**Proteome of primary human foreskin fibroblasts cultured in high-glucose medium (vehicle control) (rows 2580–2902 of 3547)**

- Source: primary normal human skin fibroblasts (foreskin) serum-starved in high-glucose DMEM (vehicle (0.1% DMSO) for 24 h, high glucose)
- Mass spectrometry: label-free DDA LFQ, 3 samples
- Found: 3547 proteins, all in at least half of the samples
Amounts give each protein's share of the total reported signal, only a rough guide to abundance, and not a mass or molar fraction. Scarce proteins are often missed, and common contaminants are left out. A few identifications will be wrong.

- GPSM1 G-protein-signaling modulator 1; 18 ppm
- SLC25A4 ADP/ATP translocase 1; 18 ppm
- PWP1 Periodic tryptophan protein 1 homolog; 18 ppm
- ATP1B1 Sodium/potassium-transporting ATPase subunit beta-1; 18 ppm
- TBL3 Transducin beta-like protein 3; 18 ppm
- MPC2 Mitochondrial pyruvate carrier 2; 18 ppm
- TIMM13 Mitochondrial import inner membrane translocase subunit Tim13; 18 ppm
- UBE4A Ubiquitin conjugation factor E4 A; 18 ppm
- CIAPIN1 Anamorsin; 18 ppm
- SGTB Small glutamine-rich tetratricopeptide repeat-containing protein beta; 18 ppm
- CSTF3 Cleavage stimulation factor subunit 3; 18 ppm
- CDK5 Cyclin-dependent kinase 5; 18 ppm
- VPS33A Vacuolar protein sorting-associated protein 33A; 18 ppm
- VPS26C Vacuolar protein sorting-associated protein 26C; 18 ppm
- SIL1 Nucleotide exchange factor SIL1; 18 ppm
- SLC2A1 Solute carrier family 2, facilitated glucose transporter member 1; 18 ppm
- HMBS Porphobilinogen deaminase; 18 ppm
- WNK1 Serine/threonine-protein kinase WNK1; 18 ppm
- PC Pyruvate carboxylase, mitochondrial; 18 ppm
- NFIC Nuclear factor 1 C-type; 18 ppm
- PPM1A Protein phosphatase 1A; 18 ppm
- DECR2 Peroxisomal 2,4-dienoyl-CoA reductase [(3E)-enoyl-CoA-producing]; 17 ppm
- CNOT7 CCR4-NOT transcription complex subunit 7; 17 ppm
- EHBP1L1 EH domain-binding protein 1-like protein 1; 17 ppm
- MAP3K20 Mitogen-activated protein kinase kinase kinase 20; 17 ppm
- FN3KRP Ketosamine-3-kinase; 17 ppm
- MRPL18 Large ribosomal subunit protein uL18m; 17 ppm
- SRGAP1 SLIT-ROBO Rho GTPase-activating protein 1; 17 ppm
- UBFD1 Ubiquitin domain-containing protein UBFD1; 17 ppm
- ANXA3 Annexin A3; 17 ppm
- PIEZO1 Piezo-type mechanosensitive ion channel component 1; 17 ppm
- LMAN2L VIP36-like protein; 17 ppm
- MGAT1 Alpha-1,3-mannosyl-glycoprotein 2-beta-N-acetylglucosaminyltransferase; 17 ppm
- PIP5K1C Phosphatidylinositol 4-phosphate 5-kinase type-1 gamma; 17 ppm
- SYNC Syncoilin; 17 ppm
- CC2D1A Coiled-coil and C2 domain-containing protein 1A; 17 ppm
- PEX19/DCAF8 Peroxisomal biogenesis factor 19; 17 ppm
- SMARCE1 SWI/SNF-related matrix-associated actin-dependent regulator of chromatin subfamily E member 1; 17 ppm
- EIF2B4 Translation initiation factor eIF2B subunit delta; 17 ppm
- MRPS9 Small ribosomal subunit protein uS9m; 17 ppm
- ORMDL1/ORMDL2 ORM1-like protein 1; 17 ppm
- MTX1 Metaxin-1; 17 ppm
- GUK1 Guanylate kinase; 17 ppm
- STK3 Serine/threonine-protein kinase 3; 17 ppm
- MFN2 Mitofusin-2; 17 ppm
- AASDHPPT L-aminoadipate-semialdehyde dehydrogenase-phosphopantetheinyl transferase; 17 ppm
- FAM136A Protein FAM136A; 17 ppm
- LSM6 U6 snRNA-associated Sm-like protein LSm6; 17 ppm, detected in 2 of 3
- NFKB2 Nuclear factor NF-kappa-B p100 subunit; 17 ppm
- MRPL21 Large ribosomal subunit protein bL21m; 17 ppm
- LCLAT1 Lysocardiolipin acyltransferase 1; 17 ppm
- SEMA3C Semaphorin-3C; 17 ppm
- AGFG1 Arf-GAP domain and FG repeat-containing protein 1; 17 ppm
- BACC1 BPTF-associated chromatin complex component 1; 17 ppm
- CAMK2G Calcium/calmodulin-dependent protein kinase type II subunit gamma; 17 ppm
- TOP2A DNA topoisomerase 2-alpha; 17 ppm
- TRMT10C tRNA methyltransferase 10 homolog C; 17 ppm
- APIP Methylthioribulose-1-phosphate dehydratase; 17 ppm
- MRPL43 Large ribosomal subunit protein mL43; 17 ppm
- EXOSC10 Exosome complex component 10; 17 ppm
- ELAC2 Zinc phosphodiesterase ELAC protein 2; 17 ppm
- FAHD1 Oxaloacetate tautomerase FAHD1, mitochondrial; 17 ppm
- NMNAT1 Nicotinamide/nicotinic acid mononucleotide adenylyltransferase 1; 17 ppm
- UAP1L1 UDP-N-acetylhexosamine pyrophosphorylase-like protein 1; 17 ppm
- DNM1 Dynamin-1; 17 ppm
- MYCBP c-Myc-binding protein; 17 ppm
- AP1S2 AP-1 complex subunit sigma-2; 17 ppm
- PRSS12 Neurotrypsin; 16 ppm
- DLG1 Disks large homolog 1; 16 ppm
- UBA7 Ubiquitin-like modifier-activating enzyme 7; 16 ppm
- CIAO1 Probable cytosolic iron-sulfur protein assembly protein CIAO1; 16 ppm
- MRPS2 Small ribosomal subunit protein uS2m; 16 ppm
- TBC1D9B TBC1 domain family member 9B; 16 ppm
- GPAA1 GPI-anchor transamidase component GPAA1; 16 ppm
- SCFD2 Sec1 family domain-containing protein 2; 16 ppm
- LIPA Lysosomal acid lipase/cholesteryl ester hydrolase; 16 ppm
- ADGB Androglobin; 16 ppm, detected in 2 of 3
- PDPR Pyruvate dehydrogenase phosphatase regulatory subunit, mitochondrial; 16 ppm
- MRPL13 Large ribosomal subunit protein uL13m; 16 ppm
- RELCH RAB11-binding protein RELCH; 16 ppm
- MRPL58 Large ribosomal subunit protein mL62; 16 ppm, detected in 2 of 3
- MBD2 Methyl-CpG-binding domain protein 2; 16 ppm
- NPEPL1 Probable aminopeptidase NPEPL1; 16 ppm
- SRP19 Signal recognition particle 19 kDa protein; 16 ppm
- LLGL1 Lethal(2) giant larvae protein homolog 1; 16 ppm
- GGT5 Glutathione hydrolase 5 proenzyme; 16 ppm
- ENOPH1 Enolase-phosphatase E1; 16 ppm
- MRPS23 Small ribosomal subunit protein mS23; 16 ppm
- INPP5A Inositol polyphosphate-5-phosphatase A; 16 ppm
- LIMS2 LIM and senescent cell antigen-like-containing domain protein 2; 16 ppm
- PAPOLA Poly(A) polymerase alpha; 16 ppm
- CUL4A Cullin-4A; 16 ppm
- RAB12 Ras-related protein Rab-12; 16 ppm
- RNMT mRNA cap guanine-N(7) methyltransferase; 16 ppm
- SUPT6H Transcription elongation factor SPT6; 16 ppm
- SYNGR2 Synaptogyrin-2; 16 ppm
- GNAI1 Guanine nucleotide-binding protein G(i) subunit alpha-1; 16 ppm
- PPP1R14B Protein phosphatase 1 regulatory subunit 14B; 16 ppm
- MAN1B1 Endoplasmic reticulum mannosyl-oligosaccharide 1,2-alpha-mannosidase; 16 ppm
- PPP4R1 Serine/threonine-protein phosphatase 4 regulatory subunit 1; 16 ppm
- SNX27 Sorting nexin-27; 16 ppm
- S100A3 Protein S100-A3; 16 ppm
- ACAP2 Arf-GAP with coiled-coil, ANK repeat and PH domain-containing protein 2; 16 ppm
- MINPP1 Multiple inositol polyphosphate phosphatase 1; 16 ppm
- LEMD3 Inner nuclear membrane protein Man1; 16 ppm
- BCAT2 Branched-chain-amino-acid aminotransferase, mitochondrial; 16 ppm
- PRP4K Serine/threonine-protein kinase PRP4 homolog; 16 ppm
- ARHGAP35 Rho GTPase-activating protein 35; 16 ppm
- PODXL Podocalyxin; 16 ppm
- CHMP3 Charged multivesicular body protein 3; 16 ppm
- UBR1 E3 ubiquitin-protein ligase UBR1; 16 ppm
- MIEN1 Migration and invasion enhancer 1; 16 ppm
- NDRG3 Protein NDRG3; 16 ppm
- GTPBP1 GTP-binding protein 1; 15 ppm
- GRSF1 G-rich sequence factor 1; 15 ppm
- NUP58 Nucleoporin p58/p45; 15 ppm
- DDX47 Probable ATP-dependent RNA helicase DDX47; 15 ppm
- EML1 Echinoderm microtubule-associated protein-like 1; 15 ppm
- MXRA5 Matrix-remodeling-associated protein 5; 15 ppm
- RASA4B/RASA4 Ras GTPase-activating protein 4B; 15 ppm
- UBXN6 UBX domain-containing protein 6; 15 ppm
- WASHC2C/WASHC2A WASH complex subunit 2C; 15 ppm
- ITGA4 Integrin alpha-4; 15 ppm
- EXOSC9 Exosome complex component RRP45; 15 ppm
- PPP1R8 Nuclear inhibitor of protein phosphatase 1; 15 ppm
- RRP9 U3 small nucleolar RNA-interacting protein 2; 15 ppm
- BAIAP2 BAR/IMD domain-containing adapter protein 2; 15 ppm
- COMMD4 COMM domain-containing protein 4; 15 ppm
- NDUFB8 NADH dehydrogenase [ubiquinone] 1 beta subcomplex subunit 8, mitochondrial; 15 ppm
- KLC2 Kinesin light chain 2; 15 ppm
- UBE4B Ubiquitin conjugation factor E4 B; 15 ppm
- TRIP10 Cdc42-interacting protein 4; 15 ppm
- PRRX1 Paired mesoderm homeobox protein 1; 15 ppm
- NECTIN2 Nectin-2; 15 ppm
- NFU1 NFU1 iron-sulfur cluster scaffold homolog, mitochondrial; 15 ppm
- TRIM21 E3 ubiquitin-protein ligase TRIM21; 15 ppm
- DCXR L-xylulose reductase; 15 ppm
- GOSR2 Golgi SNAP receptor complex member 2; 15 ppm, detected in 2 of 3
- RABEP1 Rab GTPase-binding effector protein 1; 15 ppm, detected in 2 of 3
- SYNJ2BP Synaptojanin-2-binding protein; 15 ppm
- IFIT1 Antiviral innate immune response effector IFIT1; 15 ppm
- SNX17 Sorting nexin-17; 15 ppm
- GNPDA1 Glucosamine-6-phosphate deaminase 1; 15 ppm, detected in 2 of 3
- BNIP1 Vesicle transport protein SEC20; 15 ppm
- RGS10 Regulator of G-protein signaling 10; 15 ppm
- SELENOM Selenoprotein M; 15 ppm
- NEMF Ribosome quality control complex subunit NEMF; 15 ppm
- MRPS6 Small ribosomal subunit protein bS6m; 15 ppm
- RILPL1 RILP-like protein 1; 15 ppm
- SCAMP2 Secretory carrier-associated membrane protein 2; 15 ppm
- UGGT2 UDP-glucose:glycoprotein glucosyltransferase 2; 15 ppm
- MRPL17 Large ribosomal subunit protein bL17m; 15 ppm
- TUBB1 Tubulin beta-1 chain; 15 ppm
- ARL8B ADP-ribosylation factor-like protein 8B; 15 ppm
- POLR2E DNA-directed RNA polymerases I, II, and III subunit RPABC1; 15 ppm
- VPS18 Vacuolar protein sorting-associated protein 18 homolog; 15 ppm
- TIMM9 Mitochondrial import inner membrane translocase subunit Tim9; 15 ppm
- VAMP5 Vesicle-associated membrane protein 5; 15 ppm
- KDM1A Lysine-specific histone demethylase 1A; 15 ppm
- DARS2 Aspartate--tRNA ligase, mitochondrial; 15 ppm
- LSM12 Protein LSM12; 15 ppm
- NME3 Nucleoside diphosphate kinase 3; 15 ppm
- TOR1B Torsin-1B; 15 ppm
- COG5 Conserved oligomeric Golgi complex subunit 5; 15 ppm
- NUDT9 ADP-ribose pyrophosphatase, mitochondrial; 15 ppm
- ADAM9 Disintegrin and metalloproteinase domain-containing protein 9; 15 ppm
- MT-ATP8 ATP synthase F(0) complex subunit 8; 15 ppm
- SHOC2 Leucine-rich repeat protein SHOC-2; 15 ppm
- GHITM Growth hormone-inducible transmembrane protein; 15 ppm
- LHPP Phospholysine phosphohistidine inorganic pyrophosphate phosphatase; 15 ppm
- MOSPD2 Motile sperm domain-containing protein 2; 15 ppm
- SPPL2A Signal peptide peptidase-like 2A; 15 ppm
- CLCC1 Chloride channel CLIC-like protein 1; 15 ppm
- POLR2C DNA-directed RNA polymerase II subunit RPB3; 15 ppm
- CRELD2 Protein disulfide isomerase CRELD2; 15 ppm
- CORO2B Coronin-2B; 15 ppm
- GSTM4 Glutathione S-transferase Mu 4; 15 ppm
- BABAM2 BRISC and BRCA1-A complex member 2; 14 ppm
- ACTR1B Beta-centractin; 14 ppm
- ARIH1 E3 ubiquitin-protein ligase ARIH1; 14 ppm
- MSMO1 Methylsterol monooxygenase 1; 14 ppm
- EXOSC2 Exosome complex component RRP4; 14 ppm
- C1QTNF3 Complement C1q tumor necrosis factor-related protein 3; 14 ppm
- CLUH Clustered mitochondria protein homolog; 14 ppm
- MRPL38 Large ribosomal subunit protein mL38; 14 ppm
- SYNJ2 Synaptojanin-2; 14 ppm
- WASH3P/WASH2P/WASH6P/… Putative WAS protein family homolog 3; 14 ppm
- VPS33B Vacuolar protein sorting-associated protein 33B; 14 ppm
- CDC42EP4 Cdc42 effector protein 4; 14 ppm
- GOLGA2 Golgin subfamily A member 2; 14 ppm
- CFAP20 Cilia- and flagella-associated protein 20; 14 ppm
- CPT2 Carnitine O-palmitoyltransferase 2, mitochondrial; 14 ppm
- CLMP CXADR-like membrane protein; 14 ppm
- GNG2 Guanine nucleotide-binding protein G(I)/G(S)/G(O) subunit gamma-2; 14 ppm
- PITHD1 PITH domain-containing protein 1; 14 ppm
- NRM Nurim; 14 ppm, detected in 2 of 3
- GSTT2B/GSTT2 Glutathione S-transferase theta-2B; 14 ppm
- MRPL49 Large ribosomal subunit protein mL49; 14 ppm, detected in 2 of 3
- TMEM205 Transmembrane protein 205; 14 ppm
- TEAD1 Transcriptional enhancer factor TEF-1; 14 ppm
- PPIP5K2 Inositol hexakisphosphate and diphosphoinositol-pentakisphosphate kinase 2; 14 ppm
- SHMT1 Serine hydroxymethyltransferase, cytosolic; 14 ppm
- GSK3A Glycogen synthase kinase-3 alpha; 14 ppm
- EOGT EGF domain-specific O-linked N-acetylglucosamine transferase; 14 ppm
- PRPF3 U4/U6 small nuclear ribonucleoprotein Prp3; 14 ppm
- HEATR5A HEAT repeat-containing protein 5A; 14 ppm
- PUM1 Pumilio homolog 1; 14 ppm
- STRIP1 Striatin-interacting protein 1; 14 ppm
- HTATSF1 17S U2 SnRNP complex component HTATSF1; 14 ppm
- WDR5 WD repeat-containing protein 5; 14 ppm
- PRSS23 Serine protease 23; 14 ppm
- POLR2L DNA-directed RNA polymerases I, II, and III subunit RPABC5; 14 ppm
- WNT5B Protein Wnt-5b; 14 ppm
- DPP9 Dipeptidyl peptidase 9; 14 ppm
- SLC33A1 Acetyl-coenzyme A transporter 1; 14 ppm
- Q6ZTK2 Putative uncharacterized protein LOC400499; 14 ppm, detected in 2 of 3
- MRPL11 Large ribosomal subunit protein uL11m; 14 ppm
- ATRX Transcriptional regulator ATRX; 14 ppm
- MFF Mitochondrial fission factor; 14 ppm
- RIPOR1 Rho family-interacting cell polarization regulator 1; 14 ppm
- DOCK1 Dedicator of cytokinesis protein 1; 14 ppm
- DEGS1 Sphingolipid delta(4)-desaturase DES1; 14 ppm
- DHX16 Pre-mRNA-splicing factor ATP-dependent RNA helicase DHX16; 14 ppm
- NDUFA7 NADH dehydrogenase [ubiquinone] 1 alpha subcomplex subunit 7; 14 ppm
- TRIM16/TRIM16L Tripartite motif-containing protein 16; 14 ppm
- EXOSC7 Exosome complex component RRP42; 14 ppm
- CLPP ATP-dependent Clp protease proteolytic subunit, mitochondrial; 14 ppm
- RBM10 RNA-binding protein 10; 14 ppm
- NUP88 Nuclear pore complex protein Nup88; 14 ppm
- UBXN7 UBX domain-containing protein 7; 14 ppm
- UFSP2 Ufm1-specific protease 2; 13 ppm
- RIN1 Ras and Rab interactor 1; 13 ppm
- TGOLN2 Trans-Golgi network integral membrane protein 2; 13 ppm
- RFC5 Replication factor C subunit 5; 13 ppm
- PTGFRN Prostaglandin F2 receptor negative regulator; 13 ppm
- CDC73 Parafibromin; 13 ppm
- TTC9C Tetratricopeptide repeat protein 9C; 13 ppm
- ANKRD17 Ankyrin repeat domain-containing protein 17; 13 ppm
- ASAP1 Arf-GAP with SH3 domain, ANK repeat and PH domain-containing protein 1; 13 ppm
- INPP4B Inositol polyphosphate 4-phosphatase type II; 13 ppm
- IFT27 Intraflagellar transport protein 27 homolog; 13 ppm
- MGMT Methylated-DNA--protein-cysteine methyltransferase; 13 ppm
- KHDRBS3 KH domain-containing, RNA-binding, signal transduction-associated protein 3; 13 ppm, detected in 2 of 3
- AEBP1 Adipocyte enhancer-binding protein 1; 13 ppm
- AXL Tyrosine-protein kinase receptor UFO; 13 ppm
- ACSS2 Acetyl-coenzyme A synthetase, cytoplasmic; 13 ppm
- TYMS Thymidylate synthase; 13 ppm
- EML3 Echinoderm microtubule-associated protein-like 3; 13 ppm
- TBC1D10B TBC1 domain family member 10B; 13 ppm
- ARAF/RAF1/BRAF Serine/threonine-protein kinase A-Raf; 13 ppm
- NF1 Neurofibromin; 13 ppm
- JUP Junction plakoglobin; 13 ppm
- SCYL2 SCY1-like protein 2; 13 ppm
- IL6ST Interleukin-6 receptor subunit beta; 13 ppm
- EPM2AIP1 EPM2A-interacting protein 1; 13 ppm
- ATG5 Autophagy protein 5; 13 ppm
- RRS1 Ribosome biogenesis regulatory protein homolog; 13 ppm
- TRNT1 CCA tRNA nucleotidyltransferase 1, mitochondrial; 13 ppm
- USP8 Ubiquitin carboxyl-terminal hydrolase 8; 13 ppm
- NUP50 Nuclear pore complex protein Nup50; 13 ppm
- BTAF1 TATA-binding protein-associated factor 172; 13 ppm
- DRAP1 Dr1-associated corepressor; 13 ppm
- BICD2 Protein bicaudal D homolog 2; 13 ppm, detected in 2 of 3
- H1-3 Histone H1.3; 13 ppm, detected in 2 of 3
- KDELR1 ER lumen protein-retaining receptor 1; 13 ppm
- SMAP Small acidic protein; 13 ppm, detected in 2 of 3
- GPC6 Glypican-6; 13 ppm
- POLDIP2 Polymerase delta-interacting protein 2; 13 ppm
- VPS39 Vam6/Vps39-like protein; 13 ppm
- EHHADH Peroxisomal bifunctional enzyme; 13 ppm
- RDH10 Retinol dehydrogenase 10; 13 ppm
- MPG DNA-3-methyladenine glycosylase; 13 ppm
- SETD3 Actin-histidine N-methyltransferase; 13 ppm
- FAM162A Protein FAM162A; 13 ppm, detected in 2 of 3
- BIN1 Myc box-dependent-interacting protein 1; 13 ppm
- EI24 Etoposide-induced protein 2.4 homolog; 13 ppm, detected in 2 of 3
- CAVIN2 Caveolae-associated protein 2; 13 ppm
- CHMP1B Charged multivesicular body protein 1b; 13 ppm, detected in 2 of 3
- RBM42 RNA-binding protein 42; 13 ppm
- UBL5 Ubiquitin-like protein 5; 13 ppm, detected in 2 of 3
- TRIM3 Tripartite motif-containing protein 3; 13 ppm
- TMA7 Translation machinery-associated protein 7; 13 ppm
- ZER1 Protein zer-1 homolog; 13 ppm
- STRN4 Striatin-4; 12 ppm
- CDKN2AIP CDKN2A-interacting protein; 12 ppm
- LACTB2 Endoribonuclease LACTB2; 12 ppm
- RAB8B Ras-related protein Rab-8B; 12 ppm
- OCIAD2 OCIA domain-containing protein 2; 12 ppm
- ILKAP Integrin-linked kinase-associated serine/threonine phosphatase 2C; 12 ppm
- NT5DC1 5'-nucleotidase domain-containing protein 1; 12 ppm
- IKBKG NF-kappa-B essential modulator; 12 ppm
- MAPKAPK2 MAP kinase-activated protein kinase 2; 12 ppm
- MVD Diphosphomevalonate decarboxylase; 12 ppm
- RAC2 Ras-related C3 botulinum toxin substrate 2; 12 ppm, detected in 2 of 3
- PSME4 Proteasome activator complex subunit 4; 12 ppm
- ATAD1 Outer mitochondrial transmembrane helix translocase; 12 ppm
- ENY2 Transcription and mRNA export factor ENY2; 12 ppm, detected in 2 of 3
- COX17 Cytochrome c oxidase copper chaperone; 12 ppm
- DHX38 Pre-mRNA-splicing factor ATP-dependent RNA helicase PRP16; 12 ppm
- STAG2 Cohesin subunit SA-2; 12 ppm
- SRA1 Steroid receptor RNA activator 1; 12 ppm
- OGFR Opioid growth factor receptor; 12 ppm
- TFAM Transcription factor A, mitochondrial; 12 ppm, detected in 2 of 3
- CPSF2 Cleavage and polyadenylation specificity factor subunit 2; 12 ppm
- INPP1 Inositol polyphosphate 1-phosphatase; 12 ppm
- PTGES2 Prostaglandin E synthase 2; 12 ppm, detected in 2 of 3
- ARAP1 Arf-GAP with Rho-GAP domain, ANK repeat and PH domain-containing protein 1; 12 ppm
- CLCN5/CLCN4/CLCN3 H(+)/Cl(-) exchange transporter 5; 12 ppm, detected in 2 of 3
- APOOL MICOS complex subunit MIC27; 12 ppm
- IRF2BPL Probable E3 ubiquitin-protein ligase IRF2BPL; 12 ppm
- MT-CO3 Cytochrome c oxidase subunit 3; 12 ppm
- HMGCS1 Hydroxymethylglutaryl-CoA synthase, cytoplasmic; 12 ppm
- MRPL23 Large ribosomal subunit protein uL23m; 12 ppm
- CALHM2 Calcium homeostasis modulator protein 2; 12 ppm
- IFI35 Interferon-induced 35 kDa protein; 12 ppm
- MROH1 Maestro heat-like repeat-containing protein family member 1; 12 ppm
- NHERF1 Na(+)/H(+) exchange regulatory cofactor NHE-RF1; 12 ppm
- ENDOD1 Endonuclease domain-containing 1 protein; 12 ppm
- HSPA14 Heat shock 70 kDa protein 14; 12 ppm
- MRPL46 Large ribosomal subunit protein mL46; 12 ppm
- SEC14L2 SEC14-like protein 2; 12 ppm
- TMEM11 Transmembrane protein 11, mitochondrial; 12 ppm
- HSPA12A Heat shock 70 kDa protein 12A; 12 ppm